**Compound A effects on the proteome of mouse bone marrow-derived macrophages**

Mouse macrophages grown from bone marrow with CSF1 were treated with Compound A and compared with untreated cells. Compound A is a synthetic analogue of a plant compound and a selective glucocorticoid receptor modulator that suppresses inflammation with fewer of the side effects of classic glucocorticoids. Contrary to the usual account of its action through the glucocorticoid receptor, the study finds that its anti-inflammatory effect depends on the autophagy receptor SQSTM1/p62, and proposes that it acts partly through the NRF2 transcription factor.

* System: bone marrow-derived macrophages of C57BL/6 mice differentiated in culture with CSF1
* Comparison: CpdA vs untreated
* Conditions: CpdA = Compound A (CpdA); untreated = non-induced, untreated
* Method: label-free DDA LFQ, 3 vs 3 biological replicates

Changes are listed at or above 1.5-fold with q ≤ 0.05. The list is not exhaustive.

Of 2737 proteins tested, 1 was higher and 2 lower in “CpdA” than in “untreated”.

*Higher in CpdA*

| Symbol | Name | Factor | Replicates agreeing |
| --- | --- | --- | --- |
| Sqstm1 | Sequestosome-1 | 2.8x | 3/3 |

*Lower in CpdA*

| Gene | Protein | Factor | Replicates agreeing |
| --- | --- | --- | --- |
| Acod1 | Cis-aconitate decarboxylase | 8.5x | 3/3 |
| Cd14 | Monocyte differentiation antigen CD14 | 1.9x | 3/3 |

SQSTM1 increases, in line with the study's proposal that Compound A induces it. Acod1, which produces the immunometabolite itaconate, and the LPS co-receptor CD14 both decrease.